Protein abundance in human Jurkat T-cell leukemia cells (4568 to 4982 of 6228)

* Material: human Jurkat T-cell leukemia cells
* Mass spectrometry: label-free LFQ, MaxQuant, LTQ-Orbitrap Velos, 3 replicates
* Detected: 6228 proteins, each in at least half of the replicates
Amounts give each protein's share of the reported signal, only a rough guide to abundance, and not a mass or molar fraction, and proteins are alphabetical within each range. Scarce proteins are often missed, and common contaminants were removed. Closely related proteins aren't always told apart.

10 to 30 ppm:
gene	name
ABHD5	1-acylglycerol-3-phosphate O-acyltransferase ABHD5
ABL1	Tyrosine-protein kinase ABL1
ABRAXAS1	BRCA1-A complex subunit Abraxas 1
ACTR6	Actin-related protein 6
AGFG1	Arf-GAP domain and FG repeat-containing protein 1
AGO3	Protein argonaute-3
AGPAT3	1-acyl-sn-glycerol-3-phosphate acyltransferase gamma
AIF1L	Allograft inflammatory factor 1-like
AK4	Adenylate kinase 4, mitochondrial
AKAP10	A-kinase anchor protein 10, mitochondrial
AKTIP	AKT-interacting protein
ALOX5AP	Arachidonate 5-lipoxygenase-activating protein
APAF1	Apoptotic protease-activating factor 1
APOBEC3D	DNA dC->dU-editing enzyme APOBEC-3D
APOBEC3F	DNA dC->dU-editing enzyme APOBEC-3F
ARVCF	Splicing regulator ARVCF
ASAP2	Arf-GAP with SH3 domain, ANK repeat and PH domain-containing protein 2
ASL	Argininosuccinate lyase
ATF7IP	Activating transcription factor 7-interacting protein 1
ATP1B1	Sodium/potassium-transporting ATPase subunit beta-1
ATP2B1	Plasma membrane calcium-transporting ATPase 1
ATP5F1E/ATP5F1EP2	ATP synthase F(1) complex subunit epsilon, mitochondrial
ATP6V0A2	V-type proton ATPase 116 kDa subunit a 2
B4DT66	cDNA FLJ55367, highly similar to Rattus norvegicus SDA1 domain containing 1 (Sdad1), mRNA
BAIAP2	BAR/IMD domain-containing adapter protein 2
BAP1	Ubiquitin carboxyl-terminal hydrolase BAP1
BCL2L1	Bcl-2-like protein 1
BCL7C	B-cell CLL/lymphoma 7 protein family member C
BLOC1S2	Biogenesis of lysosome-related organelles complex 1 subunit 2
BOLA1	BolA-like protein 1
BPGM	Bisphosphoglycerate mutase
CALB2	Calretinin
CAMSAP3	Calmodulin-regulated spectrin-associated protein 3
CAPN5	Calpain-5
CAPN7	Calpain-7
CARNMT1	Carnosine N-methyltransferase
CCDC88A	Girdin
CERS6	Ceramide synthase 6
CHMP1A	Charged multivesicular body protein 1a
CLCC1	Chloride channel CLIC-like protein 1
CLEC16A	Protein CLEC16A
CLIC3	Chloride intracellular channel protein 3
CLN5	Bis(monoacylglycero)phosphate synthase CLN5
CMC1	COX assembly mitochondrial protein homolog
CNOT6	CCR4-NOT transcription complex subunit 6
CNTRL	Centriolin
COL12A1	Collagen alpha-1(XII) chain
COX17	Cytochrome c oxidase copper chaperone
CREBBP	CREB-binding protein
CRIP2	Cysteine-rich protein 2
CROCC	Rootletin
CSGALNACT2	Chondroitin sulfate N-acetylgalactosaminyltransferase 2
CYBA	Cytochrome b-245 light chain
CYBC1	Cytochrome b-245 chaperone 1
DDX60L	Probable ATP-dependent RNA helicase DDX60-like
DENND1B	DENN domain-containing protein 1B
DENND4A	C-myc promoter-binding protein
DENND4C	DENN domain-containing protein 4C
DLG3	Disks large homolog 3
DMAC2L	ATP synthase subunit s, mitochondrial
DNTTIP1	Deoxynucleotidyltransferase terminal-interacting protein 1
DOCK9	Dedicator of cytokinesis protein 9
DPH6	Diphthine--ammonia ligase
DPY19L1	Protein C-mannosyl-transferase DPY19L1
DSC2	Desmocollin-2
DSN1	Kinetochore-associated protein DSN1 homolog
DUS1L	tRNA-dihydrouridine(16/17) synthase [NAD(P)(+)]-like
EDEM1	ER degradation-enhancing alpha-mannosidase-like protein 1
EIF1AD	Probable RNA-binding protein EIF1AD
ELL	RNA polymerase II elongation factor ELL
EPCAM	Epithelial cell adhesion molecule
EPG5	Ectopic P granules protein 5 homolog
EPN1	Epsin-1
ERF	ETS domain-containing transcription factor ERF
EXOSC4	Exosome complex component RRP41
FAM177A1	Protein FAM177A1
FAM234A	Protein FAM234A
FAR1	Fatty acyl-CoA reductase 1
FASTKD5	FAST kinase domain-containing protein 5, mitochondrial
FHL3	Four and a half LIM domains protein 3
FYN	Tyrosine-protein kinase Fyn
GCC1	GRIP and coiled-coil domain-containing protein 1
GDPD1	Lysophospholipase D GDPD1
GNA15	Guanine nucleotide-binding protein subunit alpha-15
GPSM1	G-protein-signaling modulator 1
GPX8	Probable glutathione peroxidase 8
HACL1	2-hydroxyacyl-CoA lyase 1
HAUS5	HAUS augmin-like complex subunit 5
HAUS6	HAUS augmin-like complex subunit 6
HDDC3	Guanosine-3',5'-bis(diphosphate) 3'-pyrophosphohydrolase MESH1
HS1BP3	HCLS1-binding protein 3
IFT140	Intraflagellar transport protein 140 homolog
INTS15	Integrator complex subunit 15
IP6K1	Inositol hexakisphosphate kinase 1
IQGAP3	Ras GTPase-activating-like protein IQGAP3
IRF2BP2	Interferon regulatory factor 2-binding protein 2
ISCA1	Iron-sulfur cluster assembly 1 homolog, mitochondrial
ITM2B	Integral membrane protein 2B
JMJD1C	Probable JmjC domain-containing histone demethylation protein 2C
KAT5	Histone acetyltransferase KAT5
KBTBD6	Kelch repeat and BTB domain-containing protein 6
KCTD18	BTB/POZ domain-containing protein KCTD18
KDM5C	Lysine-specific demethylase 5C
KIDINS220	Kinase D-interacting substrate of 220 kDa
KIFAP3	Kinesin-associated protein 3
KMT2B	Histone-lysine N-methyltransferase 2B
LIPA	Lysosomal acid lipase/cholesteryl ester hydrolase
LPIN1	Phosphatidate phosphatase LPIN1
LRCH3	DISP complex protein LRCH3
LRCH4	Leucine-rich repeat and calponin homology domain-containing protein 4
LRRC1	Leucine-rich repeat-containing protein 1
LYSMD2	LysM and putative peptidoglycan-binding domain-containing protein 2
MAPKAPK5	MAP kinase-activated protein kinase 5
MAPT	Microtubule-associated protein tau
MARCKSL1	MARCKS-related protein
MARF1	Meiosis regulator and mRNA stability factor 1
MARK3	MAP/microtubule affinity-regulating kinase 3
MCUR1	Mitochondrial calcium uniporter regulator 1
MEAK7	MTOR-associated protein MEAK7
METTL5	rRNA N(6)-adenosine-methyltransferase METTL5
MIS18BP1	Mis18-binding protein 1
MON1B	Vacuolar fusion protein MON1 homolog B
MRPL21	Large ribosomal subunit protein bL21m
MRTFB	Myocardin-related transcription factor B
MSL2	E3 ubiquitin-protein ligase MSL2
MSTO1	Protein misato homolog 1
MTHFS	5-formyltetrahydrofolate cyclo-ligase
MTRR	Methionine synthase reductase
MVB12A	Multivesicular body subunit 12A
MVB12B	Multivesicular body subunit 12B
MYO5C	Unconventional myosin-Vc
NCKIPSD	NCK-interacting protein with SH3 domain
NCOA3	Nuclear receptor coactivator 3
NDOR1	NADPH-dependent diflavin oxidoreductase 1
NEK1	Serine/threonine-protein kinase Nek1
NFATC2	Nuclear factor of activated T-cells, cytoplasmic 2
NFATC3	Nuclear factor of activated T-cells, cytoplasmic 3
NOL7	U3 small nucleolar RNA-associated protein NOL7
NOL8	Nucleolar protein 8
NOP53	Ribosome biogenesis protein NOP53
NSL1	Kinetochore-associated protein NSL1 homolog
ODF2	Outer dense fiber protein 2
OTULINL	Inactive ubiquitin thioesterase OTULINL
OXA1L	Mitochondrial inner membrane protein OXA1L
OXNAD1	Oxidoreductase NAD-binding domain-containing protein 1
PARS2	Probable proline--tRNA ligase, mitochondrial
PARVA	Alpha-parvin
PBDC1	Protein PBDC1
PCGF1	Polycomb group RING finger protein 1
PCNT	Pericentrin
PDCL	Phosducin-like protein
PIGG	GPI ethanolamine phosphate transferase 2, catalytic subunit
PINX1	PIN2/TERF1-interacting telomerase inhibitor 1
PISD	Phosphatidylserine decarboxylase proenzyme, mitochondrial
PKP2	Plakophilin-2
PLEKHM2	Pleckstrin homology domain-containing family M member 2
PLP2	Proteolipid protein 2
PNPLA8	Calcium-independent phospholipase A2-gamma
POLE2	DNA polymerase epsilon subunit 2
POLE3	DNA polymerase epsilon subunit 3
POLRMT	DNA-directed RNA polymerase, mitochondrial
POU2F1	POU domain, class 2, transcription factor 1
PPIP5K1	Inositol hexakisphosphate and diphosphoinositol-pentakisphosphate kinase 1
PPL	Periplakin
PPOX	Protoporphyrinogen oxidase
PPP1R18	Phostensin
PPP2R3C	Serine/threonine-protein phosphatase 2A regulatory subunit B'' subunit gamma
PPP2R5C	Serine/threonine-protein phosphatase 2A 56 kDa regulatory subunit gamma isoform
PRAF2	PRA1 family protein 2
PRKAR2B	cAMP-dependent protein kinase type II-beta regulatory subunit
PSMG3	Proteasome assembly chaperone 3
PTGR3	Prostaglandin reductase 3
PTP4A2	Protein tyrosine phosphatase type IVA 2
PYROXD1	Pyridine nucleotide-disulfide oxidoreductase domain-containing protein 1
RAB31	Ras-related protein Rab-31
RABEPK	Rab9 effector protein with kelch motifs
RAP2C	Ras-related protein Rap-2c
RASAL2	Ras GTPase-activating protein nGAP
RAVER2	Ribonucleoprotein PTB-binding 2
RBL2	Retinoblastoma-like protein 2
RDH13	Retinol dehydrogenase 13
RHOF	Rho-related GTP-binding protein RhoF
RLIG1	RNA ligase 1
RNF14	E3 ubiquitin-protein ligase RNF14
RNF220	E3 ubiquitin-protein ligase RNF220
RPP14	Ribonuclease P protein subunit p14
RPUSD2	Pseudouridylate synthase RPUSD2
RSBN1L	Lysine-specific demethylase RSBN1L
SCAF11	Protein SCAF11
SCLY	Selenocysteine lyase
SHC1	SHC-transforming protein 1
SIPA1	Signal-induced proliferation-associated protein 1
SIPA1L1	Signal-induced proliferation-associated 1-like protein 1
SIRT3	NAD-dependent protein deacetylase sirtuin-3, mitochondrial
SKP2	S-phase kinase-associated protein 2
SNIP1	Smad nuclear-interacting protein 1
SNX30	Sorting nexin-30
SNX7	Sorting nexin-7
SORL1	Sortilin-related receptor
SPAG1	Sperm-associated antigen 1
STRIP1	Striatin-interacting protein 1
STX6	Syntaxin-6
TAF5L	TAF5-like RNA polymerase II p300/CBP-associated factor-associated factor 65 kDa subunit 5L
TBCC	Tubulin-specific chaperone C
TFB1M	Dimethyladenosine transferase 1, mitochondrial
TGS1	Trimethylguanosine synthase
TIMM29	Mitochondrial import inner membrane translocase subunit Tim29
TLK2	Serine/threonine-protein kinase tousled-like 2
TMEM161B	Transmembrane protein 161B
TNRC6B	Trinucleotide repeat-containing gene 6B protein
TP53I3	Quinone oxidoreductase PIG3
TRAM2	Translocating chain-associated membrane protein 2
TRIM5	Tripartite motif-containing protein 5
TRIP10	Cdc42-interacting protein 4
TRIP4	Activating signal cointegrator 1
TSC22D2	TSC22 domain family protein 2
TSC22D4	TSC22 domain family protein 4
TTC7B	Tetratricopeptide repeat protein 7B
TTF2	Transcription termination factor 2
TTI2	TELO2-interacting protein 2
TTK	Dual specificity protein kinase TTK
TUSC3	Dolichyl-diphosphooligosaccharide--protein glycosyltransferase subunit TUSC3
UPRT	Uracil phosphoribosyltransferase homolog
USP1	Ubiquitin carboxyl-terminal hydrolase 1
VPS13D	Intermembrane lipid transfer protein VPS13D
WASF1	Actin-binding protein WASF1
WDR45	WD repeat domain phosphoinositide-interacting protein 4
WDR73	Integrator complex assembly factor WDR73
WDR76	WD repeat-containing protein 76
WDSUB1	WD repeat, SAM and U-box domain-containing protein 1
WWOX	WW domain-containing oxidoreductase
YBX3	Y-box-binding protein 3
YIF1B	Protein YIF1B
ZBTB8OS	Protein archease
ZCCHC10	Zinc finger CCHC domain-containing protein 10
ZFYVE16	Zinc finger FYVE domain-containing protein 16
ZNF384	Zinc finger protein 384
ZNF512B	Zinc finger protein 512B
ZNF592	Zinc finger protein 592
ZNRF2	E3 ubiquitin-protein ligase ZNRF2
ZWILCH	Protein zwilch homolog

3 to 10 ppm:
gene	protein
AAMDC	Mth938 domain-containing protein
ABHD11	sn-1-specific diacylglycerol lipase ABHD11
ACOT1	Acyl-coenzyme A thioesterase 1
ACP6	Lysophosphatidic acid phosphatase type 6
ACTMAP	Actin maturation protease
ADNP2	Activity-dependent neuroprotector homeobox protein 2
AGAP3	Arf-GAP with GTPase, ANK repeat and PH domain-containing protein 3
AKNA	Microtubule organization protein AKNA
ALG8	Dolichyl pyrophosphate Glc1Man9GlcNAc2 alpha-1,3-glucosyltransferase
AP1G2	AP-1 complex subunit gamma-like 2
AP4E1	AP-4 complex subunit epsilon-1
ARAF	Serine/threonine-protein kinase A-Raf
ASCC2	Activating signal cointegrator 1 complex subunit 2
ATAD3B	ATPase family AAA domain-containing protein 3B
ATG9A	Autophagy-related protein 9A
ATP9B	Probable phospholipid-transporting ATPase IIB
BAK1	Bcl-2 homologous antagonist/killer
BCAS3	BCAS3 microtubule associated cell migration factor
BRMS1	Breast cancer metastasis-suppressor 1
C19orf25	UPF0449 protein C19orf25
CARD11	Caspase recruitment domain-containing protein 11
CCDC50	Coiled-coil domain-containing protein 50
CDC42BPB	Serine/threonine-protein kinase MRCK beta
CENPI	Centromere protein I
CEP55	Centrosomal protein of 55 kDa
CHML	Rab proteins geranylgeranyltransferase component A 2
CHRAC1	Chromatin accessibility complex protein 1
CLK4	Dual specificity protein kinase CLK4
COQ6	Ubiquinone biosynthesis monooxygenase COQ6, mitochondrial
CRACR2A	EF-hand calcium-binding domain-containing protein 4B
CRK	Adapter molecule crk
CTDSP1	Carboxy-terminal domain RNA polymerase II polypeptide A small phosphatase 1
CYLD	Ubiquitin carboxyl-terminal hydrolase CYLD
DAP	Death-associated protein 1
DIPK2A	Divergent protein kinase domain 2A
DNAJB5	DnaJ homolog subfamily B member 5
DOCK5	Dedicator of cytokinesis protein 5
DPYSL5	Dihydropyrimidinase-related protein 5
DUSP11	RNA/RNP complex-1-interacting phosphatase
EAPP	E2F-associated phosphoprotein
EEF2K	Eukaryotic elongation factor 2 kinase
EHBP1L1	EH domain-binding protein 1-like protein 1
EMP3	Epithelial membrane protein 3
ENAH	Protein enabled homolog
EPHB4	Ephrin type-B receptor 4
EPS8L2	Epidermal growth factor receptor kinase substrate 8-like protein 2
ERCC6	DNA excision repair protein ERCC-6
ESS2	Splicing factor ESS-2 homolog
FAM120C	Constitutive coactivator of PPAR-gamma-like protein 2
FBXW9	F-box/WD repeat-containing protein 9
FKBP7	Peptidyl-prolyl cis-trans isomerase FKBP7
FOXP4	Forkhead box protein P4
G6PC3	Glucose-6-phosphatase 3
GID4	Glucose-induced degradation protein 4 homolog
GLT8D1	Glycosyltransferase 8 domain-containing protein 1
GOLGA5	Golgin subfamily A member 5
GPD2	Glycerol-3-phosphate dehydrogenase, mitochondrial
GPN3	GPN-loop GTPase 3
GPR180	Integral membrane protein GPR180
GPR89A/GPR89B	Golgi pH regulator A
GRB10	Growth factor receptor-bound protein 10
GSDME	Gasdermin-E
HCFC2	Host cell factor 2
HMGXB4	HMG domain-containing protein 4
HOMER1	Homer protein homolog 1
HSPA13	Heat shock 70 kDa protein 13
HUS1	Checkpoint protein HUS1
IFT74	Intraflagellar transport protein 74 homolog
IFT81	Intraflagellar transport protein 81 homolog
IPO13	Importin-13
IREB2	Iron-responsive element-binding protein 2
ITPRIP	Inositol 1,4,5-trisphosphate receptor-interacting protein
KCMF1	E3 ubiquitin-protein ligase KCMF1
KCTD10	BTB/POZ domain-containing adapter for CUL3-mediated RhoA degradation protein 3
KHNYN	Protein KHNYN
KIF21B	Kinesin-like protein KIF21B
KIF3B	Kinesin-like protein KIF3B
KRIT1	Krev interaction trapped protein 1
LRIF1	Ligand-dependent nuclear receptor-interacting factor 1
MAGEA9	Melanoma-associated antigen 9
MAGED1	Melanoma-associated antigen D1
MAN1A1	Mannosyl-oligosaccharide 1,2-alpha-mannosidase IA
MANEA	Glycoprotein endo-alpha-1,2-mannosidase
MAP2K6	Dual specificity mitogen-activated protein kinase kinase 6
MB	cDNA FLJ55163, highly similar to Myoglobin
MCFD2	Multiple coagulation factor deficiency protein 2
METTL13	eEF1A lysine and N-terminal methyltransferase
MIB1	E3 ubiquitin-protein ligase MIB1
MIS18A	Protein Mis18-alpha
MLLT11	Protein AF1q
MMTAG2	Multiple myeloma tumor-associated protein 2
MOCS1	Molybdenum cofactor biosynthesis protein 1
MRPL10	Large ribosomal subunit protein uL10m
MRPL57	Large ribosomal subunit protein mL63
MTCL1	Microtubule cross-linking factor 1
MTMR9	Myotubularin-related protein 9
MUL1	Mitochondrial ubiquitin ligase activator of NFKB 1
MYB	Transcriptional activator Myb
N4BP2	NEDD4-binding protein 2
N4BP2L2	NEDD4-binding protein 2-like 2
NARF	Nuclear prelamin A recognition factor
NCS1	Neuronal calcium sensor 1
NDUFA2	NADH dehydrogenase [ubiquinone] 1 alpha subcomplex subunit 2
NDUFAF3	NADH dehydrogenase [ubiquinone] 1 alpha subcomplex assembly factor 3
NFYC	Nuclear transcription factor Y subunit gamma
NKTR	NK-tumor recognition protein
NOA1	Nitric oxide-associated protein 1
NOCT	Nocturnin
NR2C2AP	Nuclear receptor 2C2-associated protein
OBI1	ORC ubiquitin ligase 1
OSBPL5	Oxysterol-binding protein-related protein 5
PARD3	Partitioning defective 3 homolog
PAXIP1	PAX-interacting protein 1
PDCD2L	Programmed cell death protein 2-like
PDE4DIP	Myomegalin
PDZD8	PDZ domain-containing protein 8
PIGO	GPI ethanolamine phosphate transferase 3, catalytic subunit
PITPNC1	Cytoplasmic phosphatidylinositol transfer protein 1
PLA2G15	Lysosomal phospholipase A and acyltransferase
PLCL1	Inactive phospholipase C-like protein 1
PLCL2	Inactive phospholipase C-like protein 2
POLR1G	DNA-directed RNA polymerase I subunit RPA34
POLR3H	DNA-directed RNA polymerase III subunit RPC8
PRMT3	Protein arginine N-methyltransferase 3
RAB32	Ras-related protein Rab-32
RABL3	Rab-like protein 3
RAD9A	Cell cycle checkpoint control protein RAD9A
RBFOX2	RNA binding protein fox-1 homolog 2
RC3H1	Roquin-1
RDH14	Retinol dehydrogenase 14
RFLNB	Refilin-B
RPS19BP1	Active regulator of SIRT1
RUBCN	Run domain Beclin-1-interacting and cysteine-rich domain-containing protein
RXRA/RXRG	Retinoic acid receptor RXR-alpha
SCAF8	SR-related and CTD-associated factor 8
SH3PXD2B	SH3 and PX domain-containing protein 2B
SIGIRR	Single Ig IL-1-related receptor
SIRT1	NAD-dependent protein deacetylase sirtuin-1
SIT1	Signaling threshold-regulating transmembrane adapter 1
SLC12A4	Solute carrier family 12 member 4
SLC25A25	Mitochondrial adenyl nucleotide antiporter SLC25A25
SLC30A9	Proton-coupled zinc antiporter SLC30A9, mitochondrial
SMCR8	Guanine nucleotide exchange protein SMCR8
SMURF2	E3 ubiquitin-protein ligase SMURF2
SNRK	SNF-related serine/threonine-protein kinase
SNTB2	Beta-2-syntrophin
SNUPN	Snurportin-1
SPART	Spartin
SPEN	Msx2-interacting protein
SPG11	Spatacsin
SUPT7L	STAGA complex 65 subunit gamma
SURF6	Surfeit locus protein 6
SV2A	Synaptic vesicle glycoprotein 2A
SYNJ1	Synaptojanin-1
TANC2	Protein TANC2
TIMMDC1	Complex I assembly factor TIMMDC1, mitochondrial
TLK1	Serine/threonine-protein kinase tousled-like 1
TMEM126A	Transmembrane protein 126A
TMEM201	Transmembrane protein 201
TMOD2	Tropomodulin-2
TOR2A	Torsin-2A
TRIM11	E3 ubiquitin-protein ligase TRIM11
TRIT1	tRNA dimethylallyltransferase
TSEN54	tRNA-splicing endonuclease subunit Sen54
TSPYL5	Testis-specific Y-encoded-like protein 5
TUT1	Speckle targeted PIP5K1A-regulated poly(A) polymerase
VAMP3	Vesicle-associated membrane protein 3
VKORC1	Vitamin K epoxide reductase complex subunit 1
WDR7	WD repeat-containing protein 7
XPA	DNA repair protein complementing XP-A cells
YES1	Tyrosine-protein kinase Yes
ZFP91	E3 ubiquitin-protein ligase ZFP91
ZNF800	Zinc finger protein 800
ZNHIT6	Box C/D snoRNA protein 1